## GEO11102p1 (Dmel\CG34305) in Drosophila melanogaster [A2VEX9]

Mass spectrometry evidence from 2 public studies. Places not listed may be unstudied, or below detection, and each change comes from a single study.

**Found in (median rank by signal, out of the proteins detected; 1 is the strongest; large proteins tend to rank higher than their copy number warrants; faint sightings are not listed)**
• larva — rank 1800 of 5100 (2 studies, 300 to 3300)
• prepupa — rank 3100 of 6900 (1 study)

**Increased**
• POLγ exonuclease-deficient mtDNA mutator vs tamas wild-type control — fat body of third instar Drosophila melanogaster larvae — 7.5× (n=4)

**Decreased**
• Lsp2 knockdown vs control — Drosophila melanogaster prepupae — 1.9× (n=6)